Plasmodium falciparum PF3D7_0811300 (CCR4-associated factor 1)

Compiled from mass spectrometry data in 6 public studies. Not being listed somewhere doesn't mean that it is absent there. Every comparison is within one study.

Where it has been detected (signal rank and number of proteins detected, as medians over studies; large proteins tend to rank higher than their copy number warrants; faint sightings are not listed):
- cultured cells (Plasmodium falciparum with Homo sapiens)  #540 of 2500 (1 study)
- gametocytes  #1600 of 4300 (1 study)
- cultured cells  #1600 of 3800 (2 studies, 1200 to 1900)
- asexual blood stage (Plasmodium falciparum with Homo sapiens)  #2000 of 5900 (1 study)

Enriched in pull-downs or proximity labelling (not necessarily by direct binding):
- PhIL1-BirA-GFP with biotin vs wild-type 3D7 with biotin — streptavidin pull-downs from Plasmodium falciparum PfPhIL1-BirA-GFP blood-stage parasites vs streptavidin pull-downs from Plasmodium falciparum 3D7 blood-stage parasites — 3.5-fold (n=2)
- SPM3-BirA*-GFP pull-down vs parental control pull-down — streptavidin pull-downs from Plasmodium falciparum 3D7-iGP stage III gametocytes grown in human erythrocytes — 2-fold (n=3)